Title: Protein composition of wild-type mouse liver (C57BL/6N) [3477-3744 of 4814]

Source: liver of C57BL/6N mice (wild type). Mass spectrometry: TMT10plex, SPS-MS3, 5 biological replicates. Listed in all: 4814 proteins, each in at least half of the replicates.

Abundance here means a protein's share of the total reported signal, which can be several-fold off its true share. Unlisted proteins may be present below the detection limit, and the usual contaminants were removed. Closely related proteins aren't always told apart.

gene	name	abundance (ppm)
Mtor	Serine/threonine-protein kinase mTOR	14
Rpa2	Replication protein A 32 kDa subunit	14
Pdzd8	PDZ domain-containing protein 8	14
Mrps14	Small ribosomal subunit protein uS14m	14
Ralbp1	RalA-binding protein 1	14
Psmg4	Proteasome assembly chaperone 4	14
R3hdm1	R3H domain containing 1	14
Cpsf1	Cleavage and polyadenylation specificity factor subunit 1	14
Gatc	Glutamyl-tRNA(Gln) amidotransferase subunit C, mitochondrial	14
Slx9	Ribosome biogenesis protein SLX9 homolog	14
Rbm42	RNA-binding protein 42	14
Alg5	Dolichyl-phosphate beta-glucosyltransferase	14
Nudcd3	NudC domain-containing protein 3	14
Ttc4	Tetratricopeptide repeat protein 4	14
Taf3	Transcription initiation factor TFIID subunit 3	14
Mafg	Transcription factor MafG	14
Pithd1	PITH domain-containing protein 1	14
Caap1	Caspase activity and apoptosis inhibitor 1	14
Tha1	L-threonine aldolase	14
Tax1bp3	Tax1-binding protein 3	14
Tsc22d2	TSC22 domain family protein 2	14
Lad1	Ladinin-1	14
Cetn3	Centrin-3	14
Mapk14	Mitogen-activated protein kinase 14	14
Nmnat1	Nicotinamide/nicotinic acid mononucleotide adenylyltransferase 1	14
Ctso	Cathepsin O	14
Cog7	Conserved oligomeric Golgi complex subunit 7	14
Tbrg4	FAST kinase domain-containing protein 4	14
Stx18	Syntaxin-18	14
Arhgef11	Rho guanine nucleotide exchange factor 11	14
Trub1	Pseudouridylate synthase TRUB1	14
Gngt2	Guanine nucleotide-binding protein G(I)/G(S)/G(O) subunit gamma-T2	14
Bop1	Ribosome biogenesis protein BOP1	14
Eif4e2	Eukaryotic translation initiation factor 4E type 2	14
Impact	Protein IMPACT	14
Sfxn5	Sideroflexin-5	14
Ints6	Integrator complex subunit 6	14
Oxa1l	Mitochondrial inner membrane protein OXA1L	14
Slc20a2	Sodium-dependent phosphate transporter 2	14
Cdc34	Ubiquitin-conjugating enzyme E2 R1	14
Mlkl	Mixed lineage kinase domain-like protein	14
Ankrd40	Ankyrin repeat domain-containing protein 40	14
Rbfa	Putative ribosome-binding factor A, mitochondrial	14
Igfbp2	Insulin-like growth factor-binding protein 2	14
Rnaseh2c	Ribonuclease H2 subunit C	14
Med4	Mediator of RNA polymerase II transcription subunit 4	14
Mcrip2	MAPK regulated corepressor interacting protein 2	14
Dap	Death-associated protein 1	14
Elp4	Elongator complex protein 4	14
Tomm6	Mitochondrial import receptor subunit TOM6 homolog	14
Ptpmt1	Phosphatidylglycerophosphatase and protein-tyrosine phosphatase 1	14
Crp	C-reactive protein	14
Actr1b	Beta-centractin	14
Cog6	Conserved oligomeric Golgi complex subunit 6	14
Mnat1	CDK-activating kinase assembly factor MAT1	14
Coa3	Cytochrome c oxidase assembly factor 3 homolog, mitochondrial	13
Dctpp1	dCTP pyrophosphatase 1	13
Sdhaf3	Succinate dehydrogenase assembly factor 3, mitochondrial	13
Serpina10	Protein Z-dependent protease inhibitor	13
Arl8b	ADP-ribosylation factor-like protein 8B	13
Srek1	Splicing regulatory glutamine/lysine-rich protein 1	13
Sash1	SAM and SH3 domain-containing protein 1	13
Ccdc167	Coiled-coil domain-containing protein 167	13
Manba	Beta-mannosidase	13
Paqr9	Membrane progesterone receptor epsilon	13
D17h6s53e	Uncharacterized protein C6orf47 homolog	13
Lratd2	LRAT domain containing 1	13
Tom1l2	TOM1-like protein 2	13
Steep1	STING ER exit protein	13
Snrk	SNF-related serine/threonine-protein kinase	13
Khdc4	KH homology domain-containing protein 4	13
Epn2	Epsin-2	13
Rhot1	Mitochondrial Rho GTPase 1	13
Snapin	SNARE-associated protein Snapin	13
Plcb1	1-phosphatidylinositol 4,5-bisphosphate phosphodiesterase beta-1	13
rp9	Retinitis pigmentosa 9 protein homolog	13
Adpgk	ADP-dependent glucokinase	13
Actr10	Actin-related protein 10	13
Tanc1	Protein TANC1	13
Mrpl4	Large ribosomal subunit protein uL4m	13
Uaca	Uveal autoantigen with coiled-coil domains and ankyrin repeats	13
Gbp1	Guanylate-binding protein 1	13
Hopx	Homeodomain-only protein	13
Eif4ebp1	Eukaryotic translation initiation factor 4E-binding protein 1	13
Psmg3	Proteasome assembly chaperone 3	13
Metap1	Methionine aminopeptidase 1	13
Arhgef26	Rho guanine nucleotide exchange factor 26	13
Kat8	Histone acetyltransferase KAT8	13
Taf9	Transcription initiation factor TFIID subunit 9	13
Lipc	Hepatic triacylglycerol lipase	13
Cdk2	Cyclin-dependent kinase 2	13
Trim2	Tripartite motif-containing protein 2	13
Ago1	Protein argonaute-1	13
Irf6	Interferon regulatory factor 6	13
Ankrd17	Ankyrin repeat domain-containing protein 17	13
Ascc2	Activating signal cointegrator 1 complex subunit 2	13
Exosc9	Exosome complex component RRP45	13
Dda1	DET1- and DDB1-associated protein 1	13
C4bpa	C4b-binding protein	13
Khnyn	Protein KHNYN	13
Ipo4	Importin-4	13
Nsd1	Histone-lysine N-methyltransferase, H3 lysine-36 specific	13
Slc16a10	Monocarboxylate transporter 10	13
Ubxn4	UBX domain-containing protein 4	13
Rtp3	Receptor-transporting protein 3	13
Trim32	E3 ubiquitin-protein ligase TRIM32	13
Hnf1a	Hepatocyte nuclear factor 1-alpha	13
Dip2b	Disco-interacting protein 2 homolog B	13
Tmcc1	Transmembrane and coiled coil domains 1	13
Oxld1	Oxidoreductase-like domain-containing protein 1	13
Ablim3	Actin-binding LIM protein 3	13
Ccz1	Vacuolar fusion protein CCZ1 homolog	13
Arhgef5	Rho guanine nucleotide exchange factor 5	13
Pex13	Peroxisomal membrane protein PEX13	13
Chmp2b	Charged multivesicular body protein 2b	13
Cfap36	Cilia- and flagella-associated protein 36	13
Ubac1	Ubiquitin-associated domain-containing protein 1	13
Rc3h1	Roquin-1	13
Relch	RAB11-binding protein RELCH	13
Ddx28	Probable ATP-dependent RNA helicase DDX28	13
Rassf8	Ras association domain-containing protein 8	12
Rras	Ras-related protein R-Ras	12
Rbck1	RanBP-type and C3HC4-type zinc finger-containing protein 1	12
Dnajc15	DnaJ homolog subfamily C member 15	12
Raf1	RAF proto-oncogene serine/threonine-protein kinase	12
Bloc1s4	Biogenesis of lysosome-related organelles complex 1 subunit 4	12
Cyp7b1	Cytochrome P450 7B1	12
Cda	Cytidine deaminase	12
Yipf5	Protein YIPF5	12
Msrb1	Methionine-R-sulfoxide reductase B1	12
Ube2r2	Ubiquitin-conjugating enzyme E2 R2	12
Msrb3	Methionine-R-sulfoxide reductase B3, mitochondrial	12
Mga	MAX gene-associated protein	12
Myl12a	Myosin, light chain 12A, regulatory, non-sarcomeric	12
2410004B18Rik	UPF0690 protein C1orf52 homolog	12
Ntpcr	Cancer-related nucleoside-triphosphatase homolog	12
Znf830	Zinc finger protein 830	12
Pltp	Phospholipid transfer protein	12
Ppp1r11	E3 ubiquitin-protein ligase PPP1R11	12
Lect2	Leukocyte cell-derived chemotaxin-2	12
Micu2	Calcium uptake protein 2, mitochondrial	12
Man2c1	Alpha-mannosidase 2C1	12
Herpud1	Homocysteine-responsive endoplasmic reticulum-resident ubiquitin-like domain member 1 protein	12
Kri1	Protein KRI1 homolog	12
Dmxl1	DmX-like protein 1	12
Setd1a	Histone-lysine N-methyltransferase SETD1A	12
Lnpk	Endoplasmic reticulum junction formation protein lunapark	12
Lipe	Hormone-sensitive lipase	12
Hectd3	E3 ubiquitin-protein ligase HECTD3	12
Acox3	Peroxisomal acyl-coenzyme A oxidase 3	12
Smim26	Gene model 561, (NCBI)	12
Gdap2	Ganglioside-induced differentiation-associated protein 2	12
Miga2	Mitoguardin 2	12
Smpdl3a	Cyclic GMP-AMP phosphodiesterase SMPDL3A	12
Acot8	Acyl-coenzyme A thioesterase 8	12
Abhd16a	Phosphatidylserine lipase ABHD16A	12
Lyrm9	LYR motif-containing protein 9	12
Q8VE95	UPF0598 protein C8orf82 homolog	12
F9	Coagulation factor IX	12
Ncoa2	Nuclear receptor coactivator 2	12
Xrcc1	DNA repair protein XRCC1	12
Rnf14	E3 ubiquitin-protein ligase RNF14	12
Map3k20	Mitogen-activated protein kinase kinase kinase 20	12
Cstf3	Cleavage stimulation factor subunit 3	12
Polr2d	DNA-directed RNA polymerase II subunit RPB4	12
Gm55359	Predicted gene, 55359	12
Map1lc3b	Microtubule-associated protein 1 light chain 3 beta	12
Arhgap29	Rho GTPase-activating protein 29	12
Ubr7	Putative E3 ubiquitin-protein ligase UBR7	12
Ndufb3	NADH dehydrogenase [ubiquinone] 1 beta subcomplex subunit 3	12
Fcsk	L-fucose kinase	12
Taf10	Transcription initiation factor TFIID subunit 10	12
Inpp5f	Phosphatidylinositide phosphatase SAC2	12
Tefm	Transcription elongation factor, mitochondrial	12
Sdc4	Syndecan-4	12
Csf1r	Macrophage colony-stimulating factor 1 receptor	12
Rpa3	Replication protein A 14 kDa subunit	12
Apoc4	Apolipoprotein C-IV	12
Gnas	Guanine nucleotide-binding protein G(s) subunit alpha isoforms short	12
Gfer	FAD-linked sulfhydryl oxidase ALR	12
Fgr	Tyrosine-protein kinase Fgr	12
Tbck	TBC domain-containing protein kinase-like protein	12
Eva1a	Protein eva-1 homolog A	12
Polr1d	DNA-directed RNA polymerases I and III subunit RPAC2	12
Bms1	BMS1 homolog, ribosome assembly protein (Yeast)	12
Scaf1	Splicing factor, arginine/serine-rich 19	12
Ddx51	ATP-dependent RNA helicase DDX51	12
Tbce	Tubulin-specific chaperone E	12
Skap2	Src kinase-associated phosphoprotein 2	12
Adap1	ArfGAP with dual PH domains 1	12
Acnat2	Acyl-coenzyme A amino acid N-acyltransferase 2	12
Saa2	Serum amyloid A-2 protein	12
Rpl37	Large ribosomal subunit protein eL37	12
Utp23	rRNA-processing protein UTP23 homolog	12
Nfix	Nuclear factor 1 X-type	12
Slc35e1	Solute carrier family 35 member E1	12
Pla2g6	85/88 kDa calcium-independent phospholipase A2	12
Pank1	Pantothenate kinase 1	12
Abcb6	ATP-binding cassette sub-family B member 6	12
Atp1b3	Sodium/potassium-transporting ATPase subunit beta-3	12
Commd4	COMM domain-containing protein 4	12
Pyroxd2	Pyridine nucleotide-disulfide oxidoreductase domain-containing protein 2	12
Itga9	Integrin alpha-9	12
Erlec1	Endoplasmic reticulum lectin 1	12
Cdc42bpa	Serine/threonine-protein kinase MRCK alpha	11
Fkbp9	Peptidyl-prolyl cis-trans isomerase FKBP9	11
Pde12	2',5'-phosphodiesterase 12	11
Tab2	TGF-beta-activated kinase 1 and MAP3K7-binding protein 2	11
Ugt2b35	UDP-glucuronosyltransferase	11
Tigar	Fructose-2,6-bisphosphatase TIGAR	11
Jagn1	Protein jagunal homolog 1	11
Fto	Alpha-ketoglutarate-dependent dioxygenase FTO	11
Ankrd28	Serine/threonine-protein phosphatase 6 regulatory ankyrin repeat subunit A	11
Mustn1	Musculoskeletal embryonic nuclear protein 1	11
Mrfap1	MORF4 family-associated protein 1	11
Tlr7	Toll-like receptor 7	11
Srfbp1	Serum response factor-binding protein 1	11
Vps53	Vacuolar protein sorting-associated protein 53 homolog	11
F12	Coagulation factor XII	11
Cnot9	CCR4-NOT transcription complex subunit 9	11
Golga1	Golgin subfamily A member 1	11
Clasp1	CLIP-associating protein 1	11
Ythdc2	3'-5' RNA helicase YTHDC2	11
Cox19	Cytochrome c oxidase assembly protein COX19	11
Plekhg3	Pleckstrin homology domain-containing family G member 3	11
Rusf1	RUS family member 1	11
Slc6a12	Sodium- and chloride-dependent betaine transporter	11
Camk2n1/Camk2n2	Calcium/calmodulin-dependent protein kinase II inhibitor 1	11
Bltp3a	Bridge-like lipid transfer protein family member 3A	11
Commd7	COMM domain-containing protein 7	11
Braf	Serine/threonine-protein kinase B-raf	11
Mcrip1	Mapk-regulated corepressor-interacting protein 1	11
Selenof	Selenoprotein F	11
Lsm5	U6 snRNA-associated Sm-like protein LSm5	11
Gigyf1	GRB10-interacting GYF protein 1	11
Pafah1b2	Platelet-activating factor acetylhydrolase IB subunit alpha2	11
Pelp1	Proline-, glutamic acid- and leucine-rich protein 1	11
Sbno1	Protein strawberry notch homolog 1	11
Cep85	Centrosomal protein of 85 kDa	11
Exosc1	Exosome complex component CSL4	11
Tgs1	Trimethylguanosine synthase	11
Ncoa4	Nuclear receptor coactivator 4	11
Ube2g2	Ubiquitin-conjugating enzyme E2 G2	11
Abcd2	ATP-binding cassette sub-family D member 2	11
Slco2b1	Solute carrier organic anion transporter family member 2B1	11
Coq8b	Atypical kinase COQ8B, mitochondrial	11
Rpain	RPA-interacting protein	11
Eef1akmt2	EEF1A lysine methyltransferase 2	11
Sec24b	SEC24 homolog B, COPII coat complex component	11
Suds3	Sin3 histone deacetylase corepressor complex component SDS3	11
Wwc2	Protein WWC2	11
Amdhd2	N-acetylglucosamine-6-phosphate deacetylase	11
Oga	Protein O-GlcNAcase	11
Ifi27l2b	Interferon alpha-inducible protein 27-like protein 2B	11
Ubac2	Ubiquitin-associated domain-containing protein 2	11
F8a1	40-kDa huntingtin-associated protein	11
Trappc11	Trafficking protein particle complex subunit 11	11
Slc25a46	Mitochondrial outer membrane protein SLC25A46	11
Mrpl34	Large ribosomal subunit protein bL34m	11
Dock4	Dedicator of cytokinesis protein 4	11
Skic8	Superkiller complex protein 8	11
Qsox1	Sulfhydryl oxidase 1	11
Xab2	Pre-mRNA-splicing factor SYF1	11
Tars2	Threonine--tRNA ligase, mitochondrial	11
Sh2d4a	SH2 domain-containing protein 4A	11
Ankrd12	Ankyrin repeat domain 12	11
Ccdc186	Coiled-coil domain-containing protein 186	11
Wdr74	WD repeat-containing protein 74	11